Elongation factor 1-gamma (EEF1G) in Oryctolagus cuniculus

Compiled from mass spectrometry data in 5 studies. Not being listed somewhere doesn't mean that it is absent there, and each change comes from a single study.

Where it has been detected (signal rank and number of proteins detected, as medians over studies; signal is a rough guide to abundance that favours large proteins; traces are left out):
- adipose-derived mesenchymal stem cells [no. 80 of 1800 (1 study)]
- heart left ventricle [no. 460 of 4300 (1 study)]
- liver (Oryctolagus cuniculus with Rabbit haemorrhagic disease virus) [no. 240 of 1200 (1 study)]
- seminal plasma [no. 250 of 460 (1 study)]
- liver [no. 460 of 1100 (1 study)]

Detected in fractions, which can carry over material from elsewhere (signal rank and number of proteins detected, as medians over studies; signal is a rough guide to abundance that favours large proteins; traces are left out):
- brain, extracellular vesicles [no. 140 of 1600 (1 study)]
- sperm, membranes [no. 160 of 680 (1 study)]